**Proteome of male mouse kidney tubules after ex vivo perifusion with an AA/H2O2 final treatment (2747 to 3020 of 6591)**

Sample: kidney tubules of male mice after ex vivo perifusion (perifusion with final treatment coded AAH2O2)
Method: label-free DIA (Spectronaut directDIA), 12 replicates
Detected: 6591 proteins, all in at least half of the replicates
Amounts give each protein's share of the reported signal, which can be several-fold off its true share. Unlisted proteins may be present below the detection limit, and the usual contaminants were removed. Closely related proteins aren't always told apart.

rank,gene,name,share (ppm),found_in
2747,Ddx19a,ATP-dependent RNA helicase DDX19A,23,12/12
2748,Uchl3,Ubiquitin carboxyl-terminal hydrolase isozyme L3,23,12/12
2749,Stau1,Double-stranded RNA-binding protein Staufen homolog 1,23,12/12
2750,Saraf,Store-operated calcium entry-associated regulatory factor,23,12/12
2751,Ube3a,Ubiquitin-protein ligase E3A,23,12/12
2752,Afmid,Kynurenine formamidase,23,12/12
2753,Pdxdc1,Pyridoxal-dependent decarboxylase domain-containing protein 1,23,12/12
2754,Ppp1r12a,Protein phosphatase 1 regulatory subunit 12A,23,12/12
2755,Sestd1,SEC14 domain and spectrin repeat-containing protein 1,23,12/12
2756,Tbc1d10b,TBC1 domain family member 10B,23,12/12
2757,Casr,Extracellular calcium-sensing receptor,23,12/12
2758,St8sia1,"Alpha-N-acetylneuraminide alpha-2,8-sialyltransferase",23,12/12
2759,Pphln1,Periphilin-1,23,10/12
2760,Card19,Caspase recruitment domain-containing protein 19,23,12/12
2761,Mfge8,Lactadherin,23,12/12
2762,Usp10,Ubiquitin carboxyl-terminal hydrolase 10,23,12/12
2763,Atl1,Atlastin-1,23,12/12
2764,Guf1,"Translation factor Guf1, mitochondrial",23,12/12
2765,Arhgap17,Rho GTPase-activating protein 17,23,12/12
2766,Irf3,Interferon regulatory factor 3,23,12/12
2767,Enpp2,Autotaxin,23,12/12
2768,Ncbp2,Nuclear cap-binding protein subunit 2,23,12/12
2769,Spire1,Protein spire homolog 1,23,11/12
2770,Pnn,Pinin,23,12/12
2771,Me2,"NAD-dependent malic enzyme, mitochondrial",23,12/12
2772,Rasa2,Ras GTPase-activating protein 2,23,12/12
2773,Nmt1,Glycylpeptide N-tetradecanoyltransferase 1,23,12/12
2774,Tmem9,Proton-transporting V-type ATPase complex assembly regulator TMEM9,23,12/12
2775,Ppp4c,Serine/threonine-protein phosphatase 4 catalytic subunit,23,12/12
2776,Nagk,N-acetyl-D-glucosamine kinase,23,12/12
2777,Slc2a1,"Solute carrier family 2, facilitated glucose transporter member 1",23,8/12
2778,Kcnj15,ATP-sensitive inward rectifier potassium channel 15,23,12/12
2779,Pex39,Peroxisomal biogenesis factor 39,23,9/12
2780,Elmo3,Engulfment and cell motility protein 3,23,12/12
2781,Poglut1,Protein O-glucosyltransferase 1,23,12/12
2782,Arhgef2,Rho guanine nucleotide exchange factor 2,23,12/12
2783,Cyp1b1,Cytochrome P450 1B1,23,10/12
2784,Nsun2,RNA cytosine C(5)-methyltransferase NSUN2,23,12/12
2785,Ctps1,CTP synthase 1,23,12/12
2786,Serpinb9,Leukocyte elastase inhibitor,23,12/12
2787,Selenot,Thioredoxin reductase-like selenoprotein T,23,12/12
2788,Rnf20,E3 ubiquitin-protein ligase BRE1A,23,12/12
2789,Acat3,acetyl-CoA C-acetyltransferase,23,12/12
2790,Exosc9,Exosome complex component RRP45,23,12/12
2791,Wdr82,WD repeat-containing protein 82,23,12/12
2792,Plbd2,Putative phospholipase B-like 2,23,12/12
2793,Fga,Fibrinogen alpha chain,23,12/12
2794,Mlf2,Myeloid leukemia factor 2,23,11/12
2795,Mrpl55,Large ribosomal subunit protein mL55,23,12/12
2796,Abhd16a,Phosphatidylserine lipase ABHD16A,23,12/12
2797,Hsdl1,Inactive hydroxysteroid dehydrogenase-like protein 1,23,12/12
2798,Prxl2b,Prostamide/prostaglandin F synthase,23,12/12
2799,Vta1,Vacuolar protein sorting-associated protein VTA1 homolog,23,12/12
2800,Mrs2,"Magnesium transporter MRS2 homolog, mitochondrial",23,12/12
2801,Arhgef7,Rho guanine nucleotide exchange factor 7,23,12/12
2802,Fnbp1l,Formin-binding protein 1-like,23,12/12
2803,Cert1,Ceramide transfer protein,22,12/12
2804,Sigmar1,Sigma non-opioid intracellular receptor 1,22,11/12
2805,Chd4,Chromodomain-helicase-DNA-binding protein 4,22,12/12
2806,Jup,Junction plakoglobin,22,12/12
2807,Cxadr,Coxsackievirus and adenovirus receptor homolog,22,12/12
2808,Scyl2,SCY1-like protein 2,22,12/12
2809,Lgals3,Galectin-3,22,12/12
2810,Icam1,Intercellular adhesion molecule 1,22,12/12
2811,Uaca,Uveal autoantigen with coiled-coil domains and ankyrin repeats,22,12/12
2812,Safb2,Scaffold attachment factor B2,22,12/12
2813,Bckdhb,"2-oxoisovalerate dehydrogenase subunit beta, mitochondrial",22,12/12
2814,Cdk5rap3,CDK5 regulatory subunit-associated protein 3,22,12/12
2815,Synj2bp,Synaptojanin-2-binding protein,22,12/12
2816,Hkdc1,Hexokinase HKDC1,22,12/12
2817,Uqcc6,Ubiquinol-cytochrome c reductase complex assembly factor 6,22,12/12
2818,Rdh11,Retinol dehydrogenase 11,22,12/12
2819,Aoah,Acyloxyacyl hydrolase,22,12/12
2820,Usp14,Ubiquitin carboxyl-terminal hydrolase 14,22,12/12
2821,Ttc7a,Tetratricopeptide repeat protein 7A,22,12/12
2822,Nhlrc2,NHL repeat-containing protein 2,22,12/12
2823,QNG1,Queuosine 5'-phosphate N-glycosylase/hydrolase,22,12/12
2824,Sptbn2,Spectrin beta chain,22,12/12
2825,Smim20,Small integral membrane protein 20,22,12/12
2826,Slc27a1,Long-chain fatty acid transport protein 1,22,12/12
2827,Akr1c13,Aldo-keto reductase family 1 member C13,22,12/12
2828,Cers6,Ceramide synthase 6,22,11/12
2829,Elp4,Elongator complex protein 4,22,12/12
2830,Mydgf,Myeloid-derived growth factor,22,12/12
2831,Yipf4,Protein YIPF4,22,10/12
2832,Nucb2,Nucleobindin-2,22,12/12
2833,Ubr4,E3 ubiquitin-protein ligase UBR4,22,12/12
2834,Tsn,Translin,22,12/12
2835,Exoc3,Exocyst complex component 3,22,12/12
2836,Osbpl9,Oxysterol-binding protein-related protein 9,22,12/12
2837,Prrc2c,Protein PRRC2C,22,12/12
2838,Commd3,COMM domain-containing protein 3,22,12/12
2839,Tm9sf1,Transmembrane 9 superfamily member 1,22,12/12
2840,Cyp2d12,Cytochrome P450,22,12/12
2841,Lpl,Lipoprotein lipase,22,12/12
2842,Jtb,Protein JTB,22,12/12
2843,Sf1,Splicing factor 1,22,12/12
2844,Ctnnbl1,Beta-catenin-like protein 1,22,12/12
2845,Nktr,NK-tumor recognition protein,22,12/12
2846,Glt28d2,UDP-N-acetylglucosamine transferase subunit ALG13,22,12/12
2847,Srsf9,Serine/arginine-rich splicing factor 9,22,12/12
2848,Glb1l2,Beta-galactosidase-1-like protein 2,22,12/12
2849,Gpaa1,GPI-anchor transamidase component GPAA1,22,12/12
2850,Csnk1g2,Casein kinase I isoform gamma-2,22,12/12
2851,Cfb,Complement factor B,22,12/12
2852,Scarb2,Lysosome membrane protein 2,22,12/12
2853,Cox16,"Cytochrome c oxidase assembly protein COX16 homolog, mitochondrial",22,12/12
2854,Hexa,Beta-hexosaminidase subunit alpha,22,11/12
2855,Nolc1,Nucleolar and coiled-body phosphoprotein 1,22,12/12
2856,Slc44a1,Choline transporter-like protein 1,22,12/12
2857,Dennd10,DENN domain-containing protein 10,22,12/12
2858,Ccdc127,Coiled-coil domain-containing protein 127,22,12/12
2859,Gatc,"Glutamyl-tRNA(Gln) amidotransferase subunit C, mitochondrial",22,10/12
2860,Tmem144,Transmembrane protein 144,22,12/12
2861,Cnot1,CCR4-NOT transcription complex subunit 1,22,12/12
2862,Cops7a,COP9 signalosome complex subunit 7a,21,12/12
2863,Col18a1,Collagen alpha-1(XVIII) chain,21,12/12
2864,Impa2,Inositol monophosphatase 2,21,12/12
2865,Hspa13,Heat shock 70 kDa protein 13,21,12/12
2866,Ppme1,Protein phosphatase methylesterase 1,21,12/12
2867,Gmpr2,GMP reductase 2,21,12/12
2868,Sgpl1,Sphingosine-1-phosphate lyase 1,21,12/12
2869,Pea15,Astrocytic phosphoprotein PEA-15,21,12/12
2870,Ptprk,Receptor-type tyrosine-protein phosphatase kappa,21,12/12
2871,Ubqln1,Ubiquilin-1,21,12/12
2872,Dnajc7,DnaJ homolog subfamily C member 7,21,12/12
2873,Dhdds,Dehydrodolichyl diphosphate synthase complex subunit Dhdds,21,12/12
2874,Slc5a9,Sodium/glucose cotransporter 4,21,12/12
2875,Znf185,Zinc finger protein 185,21,12/12
2876,Fhit,Bis(5'-adenosyl)-triphosphatase,21,12/12
2877,Nme6,Nucleoside diphosphate kinase 6,21,12/12
2878,Hnrnpll,Heterogeneous nuclear ribonucleoprotein L-like,21,12/12
2879,Cdc5l,Cell division cycle 5-like protein,21,12/12
2880,Wdfy3,WD repeat and FYVE domain-containing protein 3,21,12/12
2881,Bspry,B box and SPRY domain-containing protein,21,12/12
2882,Pex5,Peroxisomal targeting signal 1 receptor,21,12/12
2883,Epb41l2,Band 4.1-like protein 2,21,12/12
2884,Them7,Novel Thioesterase superfamily domain and Saposin A-type domain containing protein (0610012H03Rik),21,12/12
2885,Sugt1,Protein SGT1 homolog,21,12/12
2886,Parl,"Presenilin-associated rhomboid-like protein, mitochondrial",21,12/12
2887,Rab27a,Ras-related protein Rab-27A,21,12/12
2888,Tbc1d13,TBC1 domain family member 13,21,12/12
2889,Fam98c,"Family with sequence similarity 98, member C",21,12/12
2890,Agfg2,Arf-GAP domain and FG repeat-containing protein 2,21,12/12
2891,Baiap2l2,BAR/IMD domain-containing adapter protein 2-like 2,21,12/12
2892,Idi1,Isopentenyl-diphosphate Delta-isomerase 1,21,12/12
2893,RtcA,RNA 3'-terminal phosphate cyclase,21,12/12
2894,Kank1,KN motif and ankyrin repeat domains 1,21,12/12
2895,Mrto4,mRNA turnover protein 4 homolog,21,12/12
2896,Atg3,Ubiquitin-like-conjugating enzyme ATG3,21,10/12
2897,Cpsf7,Cleavage and polyadenylation specificity factor subunit 7,21,12/12
2898,Ubl4a,Ubiquitin-like protein 4A,21,12/12
2899,Arl6,ADP-ribosylation factor-like protein 6,21,12/12
2900,Cmc2,COX assembly mitochondrial protein 2 homolog,21,12/12
2901,Vti1a,Vesicle transport through interaction with t-SNAREs homolog 1A,21,12/12
2902,Baiap2l1,BAR/IMD domain-containing adapter protein 2-like 1,21,12/12
2903,Plscr3,Phospholipid scramblase 3,21,12/12
2904,Prpsap1,Phosphoribosyl pyrophosphate synthase-associated protein 1,21,12/12
2905,Cyp2d22,Cytochrome P450,21,12/12
2906,Sf3a2,Splicing factor 3A subunit 2,21,12/12
2907,Nploc4,Nuclear protein localization protein 4 homolog,21,12/12
2908,Mogat1,2-acylglycerol O-acyltransferase 1,21,12/12
2909,Cd82,CD82 antigen,21,12/12
2910,Slc26a4,Pendrin,21,12/12
2911,Gatb,"Glutamyl-tRNA(Gln) amidotransferase subunit B, mitochondrial",21,12/12
2912,Hmgcs2,"Hydroxymethylglutaryl-CoA synthase, mitochondrial",21,12/12
2913,Ces2g,Carboxylic ester hydrolase,21,12/12
2914,Hopx,Homeodomain-only protein,21,12/12
2915,Drg1,Developmentally-regulated GTP-binding protein 1,21,12/12
2916,Pef1,Peflin,21,12/12
2917,Hspa4l,Heat shock 70 kDa protein 4L,21,12/12
2918,Ciapin1,Anamorsin,21,12/12
2919,Appl2,DCC-interacting protein 13-beta,21,12/12
2920,Usp24,Ubiquitin carboxyl-terminal hydrolase 24,21,12/12
2921,Brd2,Bromodomain-containing protein 2,21,12/12
2922,Cul4a,Cullin-4A,21,12/12
2923,Btd,Biotinidase,21,12/12
2924,Ano10,Anoctamin-10,21,12/12
2925,Fam20b,Glycosaminoglycan xylosylkinase,21,12/12
2926,Pgm3,Phosphoacetylglucosamine mutase,20,12/12
2927,Washc5,WASH complex subunit 5,20,12/12
2928,Cryzl1,Quinone oxidoreductase-like protein 1,20,12/12
2929,Exoc1,Exocyst complex component 1,20,12/12
2930,Acsl5,Long-chain-fatty-acid--CoA ligase 5,20,12/12
2931,Phactr2,Phosphatase and actin regulator,20,12/12
2932,Pals1,Protein PALS1,20,12/12
2933,Ogfod3,2-oxoglutarate and iron-dependent oxygenase domain-containing protein 3,20,12/12
2934,Capg,Macrophage-capping protein,20,12/12
2935,Vps4a,Vacuolar protein sorting-associated protein 4A,20,12/12
2936,Gnl1,Guanine nucleotide-binding protein-like 1,20,12/12
2937,Tm9sf4,Transmembrane 9 superfamily member 4,20,12/12
2938,Mindy2,Ubiquitin carboxyl-terminal hydrolase MINDY-2,20,12/12
2939,Xab2,Pre-mRNA-splicing factor SYF1,20,12/12
2940,Samhd1,Deoxynucleoside triphosphate triphosphohydrolase SAMHD1,20,12/12
2941,Metap1,Methionine aminopeptidase 1,20,12/12
2942,Nup153,Nuclear pore complex protein Nup153,20,12/12
2943,Csk,Tyrosine-protein kinase CSK,20,12/12
2944,Commd2,COMM domain-containing protein 2,20,12/12
2945,Ube2g2,Ubiquitin-conjugating enzyme E2 G2,20,12/12
2946,Actl6a,Actin-like protein 6A,20,12/12
2947,Ccdc124,Coiled-coil domain-containing protein 124,20,12/12
2948,Lsm3,U6 snRNA-associated Sm-like protein LSm3,20,12/12
2949,Nat2,Arylamine N-acetyltransferase 2,20,12/12
2950,Tor1b,Torsin-1B,20,12/12
2951,Pfdn1,Prefoldin subunit 1,20,12/12
2952,Qtrt1,Queuine tRNA-ribosyltransferase catalytic subunit 1,20,12/12
2953,Mgat1,"Alpha-1,3-mannosyl-glycoprotein 2-beta-N-acetylglucosaminyltransferase",20,12/12
2954,Ubac2,Ubiquitin-associated domain-containing protein 2,20,12/12
2955,Nos1ap,Carboxyl-terminal PDZ ligand of neuronal nitric oxide synthase protein,20,12/12
2956,Amfr,E3 ubiquitin-protein ligase AMFR,20,12/12
2957,Cd81,CD81 antigen,20,12/12
2958,Igsf11,Immunoglobulin superfamily member 11,20,12/12
2959,Commd5,COMM domain-containing protein 5,20,12/12
2960,Actr1a,Alpha-centractin,20,12/12
2961,Myo15b,Myosin XVB,20,12/12
2962,Clasp2,CLIP-associating protein 2,20,12/12
2963,Inpp5b,"Type II inositol 1,4,5-trisphosphate 5-phosphatase",20,12/12
2964,Ptpmt1,Phosphatidylglycerophosphatase and protein-tyrosine phosphatase 1,20,12/12
2965,Trappc5,Trafficking protein particle complex subunit 5,20,12/12
2966,Marchf5,E3 ubiquitin-protein ligase MARCHF5,20,12/12
2967,Dnajb12,DnaJ homolog subfamily B member 12,20,12/12
2968,Fam3a,Protein FAM3A,20,12/12
2969,Nars2,Asparaginyl-tRNA synthetase,20,12/12
2970,Golga7,Golgin subfamily A member 7,20,12/12
2971,Arvcf,Splicing regulator ARVCF,20,12/12
2972,Ruvbl1,RuvB-like 1,20,12/12
2973,Gnpda2,Glucosamine-6-phosphate deaminase 2,20,12/12
2974,Vps18,Vacuolar protein sorting-associated protein 18 homolog,20,12/12
2975,Lratd2,LRAT domain containing 1,20,12/12
2976,Ccar1,Cell division cycle and apoptosis regulator protein 1,20,12/12
2977,Gpc4,Glypican-4,20,12/12
2978,Golga5,Golgin subfamily A member 5,20,12/12
2979,Cops8,COP9 signalosome complex subunit 8,20,12/12
2980,Dcaf8,DDB1- and CUL4-associated factor 8,20,12/12
2981,Vps26a,Vacuolar protein sorting-associated protein 26A,20,12/12
2982,Slc28a1,Sodium/nucleoside cotransporter 1,20,12/12
2983,Sirpa,Tyrosine-protein phosphatase non-receptor type substrate 1,20,12/12
2984,Oxld1,Oxidoreductase-like domain-containing protein 1,20,12/12
2985,Efl1,Elongation factor-like GTPase 1,20,12/12
2986,Epn1,Epsin-1,20,12/12
2987,Polr2b,DNA-directed RNA polymerase II subunit RPB2,20,12/12
2988,Hmbs,Porphobilinogen deaminase,20,12/12
2989,Bpnt2,"Golgi-resident adenosine 3',5'-bisphosphate 3'-phosphatase",20,12/12
2990,Slc6a8,Sodium- and chloride-dependent creatine transporter 1,19,12/12
2991,Ctss,Cathepsin S,19,12/12
2992,Ppm1b,Protein phosphatase 1B,19,12/12
2993,2310061I04Rik,RIKEN cDNA 2310061I04 gene,19,12/12
2994,Tbc1d1,TBC1 domain family member 1,19,12/12
2995,Gale,UDP-glucose 4-epimerase,19,11/12
2996,Cd200,OX-2 membrane glycoprotein,19,12/12
2997,Ahctf1,Protein ELYS,19,12/12
2998,Mtss1,Protein MTSS 1,19,12/12
2999,Mfn1,Mitofusin-1,19,12/12
3000,Rab32,Ras-related protein Rab-32,19,12/12
3001,Sec23ip,SEC23-interacting protein,19,12/12
3002,Ifitm2,Interferon-induced transmembrane protein 2,19,12/12
3003,C4b,Complement C4-B,19,12/12
3004,Clip2,CAP-Gly domain-containing linker protein 2,19,12/12
3005,Ptpn1,Tyrosine-protein phosphatase non-receptor type 1,19,12/12
3006,Ncoa5,Nuclear receptor coactivator 5,19,12/12
3007,Nfia,Nuclear factor 1 A-type,19,12/12
3008,Pygm,"Glycogen phosphorylase, muscle form",19,12/12
3009,Cyba,Cytochrome b-245 light chain,19,12/12
3010,Trpv4,Transient receptor potential cation channel subfamily V member 4,19,12/12
3011,Vasp,Vasodilator-stimulated phosphoprotein,19,12/12
3012,Thtpa,Thiamine-triphosphatase,19,12/12
3013,Smim12,Small integral membrane protein 12,19,12/12
3014,Arfgef1,Brefeldin A-inhibited guanine nucleotide-exchange protein 1,19,12/12
3015,Trmt112,Multifunctional methyltransferase subunit TRM112-like protein,19,12/12
3016,C2cd2,C2 domain-containing protein 2,19,12/12
3017,Mia3,Transport and Golgi organization protein 1 homolog,19,12/12
3018,Adprh,ADP-ribosylhydrolase ARH1,19,12/12
3019,Lzts3,Leucine zipper putative tumor suppressor 3,19,12/12
3020,Gltp,Glycolipid transfer protein,19,12/12